PON1, Paraoxonase, Felis catus [A0ABI7WBS0]

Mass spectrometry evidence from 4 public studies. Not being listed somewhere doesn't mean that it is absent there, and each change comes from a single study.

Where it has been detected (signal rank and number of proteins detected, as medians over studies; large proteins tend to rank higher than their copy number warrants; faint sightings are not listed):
blood serum | rank 38 of 860 (2 studies, 25 to 51)
connective tissue | rank 480 of 1800 (1 study)
renal medulla | rank 630 of 2400 (1 study)
renal cortex | rank 920 of 2600 (1 study)